== AP-1 complex subunit mu-1 (AP1M1) in Gallus gallus ==

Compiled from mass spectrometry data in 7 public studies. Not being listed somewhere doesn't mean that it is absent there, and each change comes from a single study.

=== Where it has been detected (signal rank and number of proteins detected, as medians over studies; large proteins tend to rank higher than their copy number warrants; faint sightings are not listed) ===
chondrogenic micromass culture — rank 830 of 5900 (1 study)
brain — rank 850 of 6300 (1 study)
DT40 cells — rank 1200 of 5100 (2 studies, 980 to 1300)
liver — rank 1500 of 5300 (1 study)
midbrain — rank 2400 of 5800 (1 study)
bursa of Fabricius (Gallus gallus with Reticuloendotheliosis virus) — rank 2700 of 5600 (1 study)